## Bacteroides thetaiotaomicron BT_2030 (Rpn family recombination-promoting nuclease/putative transposase) [Q8A656]

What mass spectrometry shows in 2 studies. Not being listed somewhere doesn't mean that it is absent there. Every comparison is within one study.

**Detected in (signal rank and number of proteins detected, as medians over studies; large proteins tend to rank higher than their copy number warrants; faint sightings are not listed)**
• cultured cells (Bacteroides thetaiotaomicron with Agathobacter rectalis) [rank 840 of 2000 (1 study)]
• cultured cells [rank 890 of 2000 (1 study)]

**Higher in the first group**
• BT1221 (G6PDH) deletion vs wild type — whole cells of Bacteroides thetaiotaomicron VPI-5482 — 2-fold (n=6)
• rokA (glucokinase) deletion vs wild type — whole cells of Bacteroides thetaiotaomicron VPI-5482 — 1.8-fold (n=5)

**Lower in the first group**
• ppGpp0 in rokA deletion vs rokA deletion alone — whole cells of Bacteroides thetaiotaomicron VPI-5482 — 1.6-fold (n=5)